## Rhodotorula toruloides RHTO_03322, Protein of heat shock protein Hsp70 family

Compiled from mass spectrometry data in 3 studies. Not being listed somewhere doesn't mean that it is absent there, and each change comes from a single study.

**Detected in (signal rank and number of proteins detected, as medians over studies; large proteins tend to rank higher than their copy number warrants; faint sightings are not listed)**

cultured cells; #800 of 2800 (3 studies, 770 to 1000)

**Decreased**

120 h stationary phase vs 48 h exponential phase, in Rhodotorula toruloides cells grown on xylose in batch bioreactors: 1.9x (n=3)
168 h late stationary phase vs 48 h exponential phase, in Rhodotorula toruloides cells grown on xylose in batch bioreactors: 1.8x (n=3)